# Proteins of Pseudomonas aeruginosa PAO1 cells early in infection by jumbo phage phiKZ [1-269 of 2698]

Pseudomonas aeruginosa PAO1 cultures were infected with the jumbo phage phiKZ, and cells from 10, 20 and 30 minutes after infection were pooled. The cells were lysed, the cleared lysate was separated on a glycerol gradient to resolve protein complexes, and each fraction and the pellet were analysed by mass spectrometry. The amounts here combine all fractions, so they approximate the soluble proteome of infected cells, with host and phage proteins together. phiKZ builds a proteinaceous nucleus-like compartment around its replicating genome and encodes its own RNA polymerases, so early infection mixes host machinery with phage-made structures.

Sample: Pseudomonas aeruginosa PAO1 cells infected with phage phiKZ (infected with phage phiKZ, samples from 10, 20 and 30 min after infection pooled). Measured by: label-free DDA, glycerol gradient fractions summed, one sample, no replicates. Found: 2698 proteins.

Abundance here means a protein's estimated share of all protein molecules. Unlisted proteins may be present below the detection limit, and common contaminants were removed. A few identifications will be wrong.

1. tufA – Elongation factor Tu [P09591]: 41000 ppm
2. rpsU – Small ribosomal subunit protein bS21 [Q9I5V8]: 39000 ppm
3. rplR – Large ribosomal subunit protein uL18 [Q9HWF1]: 24000 ppm
4. rplB – Large ribosomal subunit protein uL2 [Q9HWD8]: 24000 ppm
5. rplV – Large ribosomal subunit protein uL22 [Q9HWE0]: 20000 ppm
6. rplU – Large ribosomal subunit protein bL21 [Q9HVL6]: 20000 ppm
7. rpsD – Small ribosomal subunit protein uS4 [O52759]: 19000 ppm
8. rpsL – Small ribosomal subunit protein uS12 [Q9HWD0]: 18000 ppm
9. rpsM – Small ribosomal subunit protein uS13 [Q9HWF7]: 16000 ppm
10. rpsC – Small ribosomal subunit protein uS3 [Q9HWE1]: 15000 ppm
11. rpmH – Large ribosomal subunit protein bL34 [P29436]: 14000 ppm
12. rplS – Large ribosomal subunit protein bL19 [Q9HXQ2]: 14000 ppm
13. fusA – Elongation factor G 1 [Q9HWD2]: 14000 ppm
14. rplN – Large ribosomal subunit protein uL14 [Q9HWE5]: 13000 ppm
15. rplT – Large ribosomal subunit protein bL20 [Q9I0A2]: 12000 ppm
16. rpmA – Large ribosomal subunit protein bL27 [Q9HVL7]: 12000 ppm
17. rplF – Large ribosomal subunit protein uL6 [Q9HWF0]: 12000 ppm
18. rpsI – Small ribosomal subunit protein uS9 [Q9HVY3]: 12000 ppm
19. groEL – Chaperonin GroEL [P30718]: 12000 ppm
20. oprI – Major outer membrane lipoprotein [P11221]: 12000 ppm
21. rpsR – Small ribosomal subunit protein bS18 [Q9HUN0]: 12000 ppm
22. PHIKZ054 – Chimallin [Q8SDA8]: 11000 ppm
23. rpsA – Small ribosomal subunit protein bS1 [Q9HZ71]: 11000 ppm
24. rpmD – Large ribosomal subunit protein uL30 [Q9HWF3]: 11000 ppm
25. rpmB – Large ribosomal subunit protein bL28 [Q9HTN8]: 11000 ppm
26. tsf – Elongation factor Ts [O82851]: 11000 ppm
27. rplJ – Large ribosomal subunit protein uL10 [Q9HWC7]: 11000 ppm
28. rplD – Large ribosomal subunit protein uL4 [Q9HWD6]: 10000 ppm
29. rplE – Large ribosomal subunit protein uL5 [Q9HWE7]: 9400 ppm
30. rplC – Large ribosomal subunit protein uL3 [Q9HWD5]: 9000 ppm
31. rplP – Large ribosomal subunit protein uL16 [Q9HWE2]: 8900 ppm
32. hupB – DNA-binding protein HU-beta [P05384]: 8900 ppm
33. rpsN – Small ribosomal subunit protein uS14 [Q9HWE8]: 8700 ppm
34. rpsQ – Small ribosomal subunit protein uS17 [Q9HWE4]: 8100 ppm
35. rpsK – Small ribosomal subunit protein uS11 [Q9HWF8]: 7800 ppm
36. sucC – Succinate--CoA ligase [ADP-forming] subunit beta [P53593]: 7600 ppm
37. rpsB – Small ribosomal subunit protein uS2 [O82850]: 7100 ppm
38. rplO – Large ribosomal subunit protein uL15 [Q9HWF4]: 6400 ppm
39. rplM – Large ribosomal subunit protein uL13 [Q9HVY2]: 6200 ppm
40. rplW – Large ribosomal subunit protein uL23 [Q9HWD7]: 5900 ppm
41. rpsE – Small ribosomal subunit protein uS5 [Q9HWF2]: 5300 ppm
42. rpsG – Small ribosomal subunit protein uS7 [Q9HWD1]: 5200 ppm
43. Q8SCT4 – PHIKZ228: 5100 ppm
44. ndk – Nucleoside diphosphate kinase [Q59636]: 4700 ppm
45. Q8SD42 – Major capsid protein: 4600 ppm
46. rplA – Large ribosomal subunit protein uL1 [Q9HWC6]: 4500 ppm
47. atpA – ATP synthase subunit alpha [Q9HT18]: 4400 ppm
48. htpG – Chaperone protein HtpG [Q9I3C5]: 4200 ppm
49. rpoA – DNA-directed RNA polymerase subunit alpha [O52760]: 4000 ppm
50. PA3001 – Glyceraldehyde-3-phosphate dehydrogenase [Q9HZK4]: 3900 ppm
51. lpdG – Dihydrolipoyl dehydrogenase [Q9I3D1]: 3800 ppm
52. rplQ – Large ribosomal subunit protein bL17 [O52761]: 3600 ppm
53. sucD – Succinate--CoA ligase [ADP-forming] subunit alpha [Q51567]: 3500 ppm
54. aceE – Pyruvate dehydrogenase E1 component [Q59637]: 3500 ppm
55. rpoB – DNA-directed RNA polymerase subunit beta [Q51561]: 3400 ppm
56. fabB – Beta-ketoacyl-ACP synthase I [Q9I3B2]: 3400 ppm
57. rpoC – DNA-directed RNA polymerase subunit beta' [Q9HWC9]: 3100 ppm
58. rpsP – Small ribosomal subunit protein bS16 [Q9HXP9]: 3000 ppm
59. Q8SCK7 – Ribonucleoside-diphosphate reductase: 3000 ppm
60. pnp – Polyribonucleotide nucleotidyltransferase [Q9HV59]: 3000 ppm
61. Q8SCM5 – PHIKZ287: 2800 ppm
62. rplY – Large ribosomal subunit protein bL25 [Q9HVC4]: 2800 ppm
63. PA0456 – Probable cold-shock protein [Q9I662]: 2800 ppm
64. pal – Peptidoglycan-associated lipoprotein [Q9I4Z4]: 2800 ppm
65. tig – Trigger factor [Q9I2U2]: 2700 ppm
66. etfB – Electron transfer flavoprotein subunit beta [Q9HZP6]: 2700 ppm
67. Q8SCS7 – Thymidylate synthase: 2700 ppm
68. sdhA – Succinate dehydrogenase flavoprotein subunit [Q9I3D5]: 2700 ppm
69. atpD – ATP synthase subunit beta [Q9HT20]: 2600 ppm
70. pilA – Type IV major pilin protein PilA [P04739]: 2600 ppm
71. rplK – Large ribosomal subunit protein uL11 [Q9HWC5]: 2600 ppm
72. iscS – Cysteine desulfurase IscS [Q9HXI8]: 2600 ppm
73. infB – Translation initiation factor IF-2 [Q9HV55]: 2500 ppm
74. ahcY – Adenosylhomocysteinase [Q9I685]: 2500 ppm
75. nrdA – Ribonucleoside-diphosphate reductase [Q9I4I1]: 2400 ppm
76. etfA – Electron transfer flavoprotein subunit alpha [Q9HZP7]: 2300 ppm
77. lysS – Lysine--tRNA ligase [Q9HXU0]: 2300 ppm
78. Q8SD38 – PHIKZ124: 2200 ppm
79. Q8SCX3 – PHIKZ189: 2200 ppm
80. icd – Isocitrate dehydrogenase [Q9I0L5]: 2200 ppm
81. nusA – Transcription termination/antitermination protein NusA [Q9HV54]: 2200 ppm
82. aspS – Aspartate--tRNA(Asp/Asn) ligase [Q51422]: 2200 ppm
83. metK – S-adenosylmethionine synthase [Q9I5Z0]: 2200 ppm
84. idh – Isocitrate dehydrogenase [Q9I0L4]: 2100 ppm
85. dnaN – Beta sliding clamp [Q9I7C4]: 2100 ppm
86. pyrG – CTP synthase [Q9HXZ4]: 2100 ppm
87. Q8SCM8 – PHIKZ284: 2100 ppm
88. pckA – Phosphoenolpyruvate carboxykinase (ATP) [Q9HTZ7]: 2100 ppm
89. fabV – Enoyl-[acyl-carrier-protein] reductase [NADH] [Q9HZP8]: 2000 ppm
90. ahpC – Alkyl hydroperoxide reductase C [Q9I6Z3]: 2000 ppm
91. guaB – Inosine-5-monophosphate dehydrogenase [Q9HXM5]: 1900 ppm
92. Q8SD69 – PHIKZ093: 1900 ppm
93. Q8SCX6 – PHIKZ186: 1900 ppm
94. rpsT – Small ribosomal subunit protein bS20 [Q9HVM1]: 1900 ppm
95. typA – 50S ribosomal subunit assembly factor BipA [Q9HU67]: 1900 ppm
96. L7T0M9 – PHIKZ283.1: 1900 ppm
97. rpsS – Small ribosomal subunit protein uS19 [Q9HWD9]: 1800 ppm
98. rplX – Large ribosomal subunit protein uL24 [Q9HWE6]: 1800 ppm
99. atpE – ATP synthase subunit c [Q9HT15]: 1800 ppm
100. sucA – Oxoglutarate dehydrogenase (succinyl-transferring) [Q9I3D3]: 1800 ppm
101. Q8SDC6 – PHIKZ036: 1800 ppm
102. Q8SDC4 – PHIKZ038: 1700 ppm
103. davT – 5-aminovalerate aminotransferase DavT [Q9I6M4]: 1700 ppm
104. Q8SCM0 – PHIKZ292: 1700 ppm
105. fabA – 3-hydroxydecanoyl-[acyl-carrier-protein] dehydratase [O33877]: 1700 ppm
106. tktA – Transketolase [Q9I5Y8]: 1600 ppm
107. ppsA – Phosphoenolpyruvate synthase [Q9I2W9]: 1600 ppm
108. accC – Biotin carboxylase [P37798]: 1600 ppm
109. dnaK – Chaperone protein DnaK [Q9HV43]: 1600 ppm
110. Q8SCX7 – PHIKZ185: 1600 ppm
111. PHIKZ039 – Phage tubulin-like protein [Q8SDC3]: 1600 ppm
112. aceF – Dihydrolipoyllysine-residue acetyltransferase component of pyruvate dehydrogenase complex [Q59638]: 1600 ppm
113. minD – Septum site-determining protein MinD [Q9HYZ6]: 1600 ppm
114. Q8SCR8 – PHIKZ244: 1600 ppm
115. serA – D-3-phosphoglycerate dehydrogenase [Q9I6H5]: 1600 ppm
116. aspC – Aspartate aminotransferase [P72173]: 1500 ppm
117. glyA3 – Serine hydroxymethyltransferase 3 [Q9HVI7]: 1500 ppm
118. sucB – Dihydrolipoyllysine-residue succinyltransferase component of 2-oxoglutarate dehydrogenase complex [Q9I3D2]: 1500 ppm
119. argG – Argininosuccinate synthase [Q9HY84]: 1500 ppm
120. suhB – Nus factor SuhB [Q9HXI4]: 1500 ppm
121. pykA – Pyruvate kinase [Q9HW72]: 1500 ppm
122. PA3529 – Alkyl hydroperoxide reductase C [Q9HY81]: 1500 ppm
123. fabG – 3-oxoacyl-[acyl-carrier-protein] reductase FabG [O54438]: 1400 ppm
124. hcp1 – Protein hcp1 [Q9I747]: 1400 ppm
125. ilvC – Ketol-acid reductoisomerase (NADP(+)) [Q9HVA2]: 1400 ppm
126. groES – Co-chaperonin GroES [P30720]: 1400 ppm
127. guaA – GMP synthase [glutamine-hydrolyzing] [Q9HXM6]: 1400 ppm
128. nrdB – Ribonucleoside-diphosphate reductase subunit beta [Q9I4I2]: 1400 ppm
129. Q8SDA1 – PHIKZ061: 1300 ppm
130. ilvE – Branched-chain-amino-acid aminotransferase [O86428]: 1300 ppm
131. lysC – Aspartokinase [O69077]: 1300 ppm
132. Q8SD67 – PHIKZ095: 1300 ppm
133. rpoD – RNA polymerase sigma factor RpoD [P26480]: 1300 ppm
134. acnB – Aconitate hydratase B [Q9I2V5]: 1300 ppm
135. proS – Proline--tRNA ligase [Q9I502]: 1300 ppm
136. rpsO – Small ribosomal subunit protein uS15 [Q9HV58]: 1300 ppm
137. prs – Ribose-phosphate pyrophosphokinase [Q9HVC5]: 1300 ppm
138. Q8SDE1 – PHIKZ021: 1300 ppm
139. alaS – Alanine--tRNA ligase [Q9I553]: 1300 ppm
140. Q8SCN1 – PHIKZ281: 1300 ppm
141. purA – Adenylosuccinate synthetase [Q9HUM6]: 1300 ppm
142. rpmG – Large ribosomal subunit protein bL33 [Q9HTN9]: 1200 ppm
143. gyrA – DNA gyrase subunit A [P48372]: 1200 ppm
144. Q8SCK6 – Ribonucleoside-diphosphate reductase: 1200 ppm
145. murA – UDP-N-acetylglucosamine 1-carboxyvinyltransferase [Q9HVW7]: 1200 ppm
146. recA – Protein RecA [P08280]: 1100 ppm
147. Q8SDE8 – PHIKZ014: 1100 ppm
148. thrS – Threonine--tRNA ligase [Q9I099]: 1100 ppm
149. Q8SDE6 – PHIKZ016: 1100 ppm
150. rne – Ribonuclease E [Q9HZM8]: 1100 ppm
151. Q8SD65 – PHIKZ097: 1100 ppm
152. carB – Carbamoyl phosphate synthase large chain [P38100]: 1100 ppm
153. wbpA – UDP-N-acetyl-D-glucosamine 6-dehydrogenase [G3XD94]: 1100 ppm
154. fabY – Beta-ketoacyl-[acyl-carrier-protein] synthase FabY [Q9HU15]: 1100 ppm
155. Q8SD85 – PHIKZ077: 1100 ppm
156. Q8SDD1 – PHIKZ031: 1000 ppm
157. ssb – Single-stranded DNA-binding protein [P40947]: 1000 ppm
158. Q8SD81 – PHIKZ081: 1000 ppm
159. Q8SD23 – PHIKZ139: 1000 ppm
160. dapB – 4-hydroxy-tetrahydrodipicolinate reductase [P38103]: 1000 ppm
161. algP – Transcriptional regulatory protein AlgP [P15276]: 1000 ppm
162. valS – Valine--tRNA ligase [Q9HXH0]: 980 ppm
163. PA3286 – Beta-ketodecanoyl-[acyl-carrier-protein] synthase [Q9HYV7]: 970 ppm
164. Q8SCS5 – PHIKZ237: 960 ppm
165. rplL – Large ribosomal subunit protein bL12 [Q9HWC8]: 940 ppm
166. purH – Bifunctional purine biosynthesis protein PurH [Q9HUV9]: 930 ppm
167. argS – Arginine--tRNA ligase [Q9HUC8]: 930 ppm
168. speE1 – Polyamine aminopropyltransferase 1 [Q9X6R0]: 920 ppm
169. rho – Transcription termination factor Rho [Q9HTV1]: 920 ppm
170. trxB1 – Thioredoxin reductase [Q9I0M2]: 910 ppm
171. Q8SCV6 – PHIKZ206: 910 ppm
172. leuS – Leucine--tRNA ligase [Q9HX33]: 900 ppm
173. prfB – Peptide chain release factor 2 [E1JGJ8]: 900 ppm
174. purB – Adenylosuccinate lyase [Q9I0K9]: 900 ppm
175. rplI – Large ribosomal subunit protein bL9 [Q9HUN2]: 900 ppm
176. nusG – Transcription termination/antitermination protein NusG [Q9HWC4]: 890 ppm
177. fabF1 – 3-oxoacyl-[acyl-carrier-protein] synthase 2 [G3XDA2]: 890 ppm
178. rpsJ – Small ribosomal subunit protein uS10 [Q9HWD4]: 870 ppm
179. fba – Fructose-bisphosphate aldolase [Q9I5Y1]: 860 ppm
180. atpG – ATP synthase gamma chain [Q9HT19]: 860 ppm
181. Q8SCN6 – PHIKZ276: 860 ppm
182. glnS – Glutamine--tRNA ligase [Q9I2U8]: 860 ppm
183. efp – Elongation factor P [Q9HZZ2]: 840 ppm
184. PA5046 – Malic enzyme [Q9HUD3]: 830 ppm
185. Q8SCU6 – PHIKZ216: 830 ppm
186. hemB – Delta-aminolevulinic acid dehydratase [Q59643]: 830 ppm
187. Q8SDD3 – PHIKZ029: 820 ppm
188. dapD – 2,3,4,5-tetrahydropyridine-2,6-dicarboxylate N-succinyltransferase [G3XD76]: 820 ppm
189. arcB – Ornithine carbamoyltransferase, catabolic [P08308]: 800 ppm
190. Q8SDC5 – PHIKZ037: 790 ppm
191. Q8SD88 – PHIKZ074: 780 ppm
192. ribH – 6,7-dimethyl-8-ribityllumazine synthase [Q9HWX5]: 770 ppm
193. Q8SD95 – PHIKZ067: 760 ppm
194. ileS – Isoleucine--tRNA ligase [Q9HVM4]: 760 ppm
195. Q8SCU8 – PHIKZ214: 750 ppm
196. fliC – B-type flagellin [P72151]: 740 ppm
197. pcnB – Poly(A) polymerase I [Q9HV72]: 730 ppm
198. gpmI – 2,3-bisphosphoglycerate-independent phosphoglycerate mutase [Q9HU53]: 710 ppm
199. purL – Phosphoribosylformylglycinamidine synthase [Q9HXN2]: 710 ppm
200. tyrS2 – Tyrosine--tRNA ligase 2 [Q9I5Q3]: 700 ppm
201. fpr – Ferredoxin--NADP reductase [Q9HYK7]: 700 ppm
202. acpP1 – Acyl carrier protein 1 [O54439]: 700 ppm
203. cysS – Cysteine--tRNA ligase [Q9I2U7]: 690 ppm
204. Q8SD93 – PHIKZ069: 690 ppm
205. speC – Ornithine decarboxylase [Q9HVQ3]: 690 ppm
206. clpB – Chaperone protein ClpB [Q9HVN5]: 690 ppm
207. pheT – Phenylalanine--tRNA ligase beta subunit [Q9I0A4]: 680 ppm
208. Q8SCN4 – PHIKZ278: 680 ppm
209. rpmF – Large ribosomal subunit protein bL32 [Q9HZN4]: 670 ppm
210. Q8SCW8 – PHIKZ194: 670 ppm
211. hslV – ATP-dependent protease subunit HslV [Q9HUC6]: 660 ppm
212. lpxC – UDP-3-O-acyl-N-acetylglucosamine deacetylase [P47205]: 650 ppm
213. rpsF – Small ribosomal subunit protein bS6 [Q9HUM9]: 650 ppm
214. lon – Lon protease [Q9I2T9]: 650 ppm
215. rpmC – Large ribosomal subunit protein uL29 [Q9HWE3]: 650 ppm
216. glyQ – Glycine--tRNA ligase alpha subunit [Q9I7B7]: 640 ppm
217. frr – Ribosome-recycling factor [O82853]: 630 ppm
218. purF – Amidophosphoribosyltransferase [Q51342]: 630 ppm
219. sdhD – Succinate dehydrogenase hydrophobic membrane anchor subunit [Q9I3D6]: 620 ppm
220. PA0070 – Gly-zipper_Omp domain-containing protein [Q9I762]: 620 ppm
221. metG – Methionine--tRNA ligase [Q9HYC7]: 620 ppm
222. glnA – Glutamine synthetase [Q9HU65]: 620 ppm
223. Q8SD73 – PHIKZ089: 620 ppm
224. PA4701 – APH domain-containing protein [Q9HV96]: 610 ppm
225. spdH – Spermidine dehydrogenase, SpdH [Q9HXS8]: 610 ppm
226. ettA – Energy-dependent translational throttle protein EttA [Q9HVJ1]: 610 ppm
227. sthA – Soluble pyridine nucleotide transhydrogenase [P57112]: 590 ppm
228. mvaT – MvaT [Q9HW86]: 590 ppm
229. Q8SD89 – DNA-directed RNA polymerase: 590 ppm
230. PA4429 – Probable cytochrome c1 [Q9HVY6]: 590 ppm
231. glmS – Glutamine--fructose-6-phosphate aminotransferase [isomerizing] [Q9HT25]: 590 ppm
232. asd – Aspartate-semialdehyde dehydrogenase [Q51344]: 590 ppm
233. PA5201 – S1 motif domain-containing protein [Q9HTY8]: 590 ppm
234. hslU – ATP-dependent protease ATPase subunit HslU [Q9HUC5]: 580 ppm
235. Q8SDD4 – PHIKZ028: 580 ppm
236. Q8SD10 – PHIKZ152: 570 ppm
237. rdgC – Recombination-associated protein RdgC [Q9HYX7]: 570 ppm
238. rpsH – Small ribosomal subunit protein uS8 [Q9HWE9]: 570 ppm
239. arcA – Arginine deiminase [P13981]: 570 ppm
240. pmpR – Transcriptional regulatory protein PmpR [Q51423]: 560 ppm
241. rhlE – ATP-dependent RNA helicase RhlE [Q9I689]: 560 ppm
242. Q8SD00 – PHIKZ162: 560 ppm
243. sdhC – Succinate dehydrogenase cytochrome b556 subunit [Q9I3D7]: 560 ppm
244. PA2634 – Isocitrate lyase [Q9I0K4]: 550 ppm
245. rph – Ribonuclease PH [P50597]: 550 ppm
246. obg – GTPase Obg [Q9HVL8]: 550 ppm
247. fabZ – 3-hydroxyacyl-[acyl-carrier-protein] dehydratase FabZ [Q9HXY7]: 550 ppm
248. rluB – Ribosomal large subunit pseudouridine synthase B [Q9HZ55]: 550 ppm
249. PA0317 – FAD-binding PCMH-type domain-containing protein [Q9I6H4]: 550 ppm
250. secA – Protein translocase subunit SecA [Q9LCT3]: 550 ppm
251. Q8SDA7 – PHIKZ055: 540 ppm
252. argH – Argininosuccinate lyase [P50987]: 540 ppm
253. PA4645 – Probable purine/pyrimidine phosphoribosyl transferase [Q9HVE7]: 540 ppm
254. pyrH – Uridylate kinase [O82852]: 530 ppm
255. mreB – Cell shape-determining protein MreB [Q9HVU0]: 530 ppm
256. adhC – S-(hydroxymethyl)glutathione dehydrogenase [Q9HY01]: 530 ppm
257. folD – Bifunctional protein FolD [Q9I2U6]: 530 ppm
258. phaF – Polyhydroxyalkanoate synthesis protein PhaF [Q9HUC3]: 520 ppm
259. oprF – Outer membrane porin F [P13794]: 520 ppm
260. Q8SD92 – PHIKZ070: 520 ppm
261. Q8SD91 – PHIKZ071: 510 ppm
262. Q8SD94 – PHIKZ068: 500 ppm
263. dcd – dCTP deaminase [Q9HYC9]: 500 ppm
264. gltA – Citrate synthase [P14165]: 500 ppm
265. lpxA – Acyl-[acyl-carrier-protein]--UDP-N-acetylglucosamine O-acyltransferase [Q9X6P4]: 500 ppm
266. prfC – Peptide chain release factor 3 [Q9HXB0]: 490 ppm
267. Q8SDE4 – PHIKZ018: 490 ppm
268. Q8SD72 – PHIKZ090: 480 ppm
269. hisS – Histidine--tRNA ligase [Q9HXJ5]: 480 ppm

Host translation machinery leads the list: elongation factor Tu and many small and large ribosomal subunit proteins, alongside elongation factors G and Ts and the chaperone GroEL. Phage proteins already stand out, most notably chimallin, the shell protein of the phage nucleus, together with the major capsid protein and PHIKZ228. The material was a cleared lysate, so membrane and insoluble proteins may be under-represented.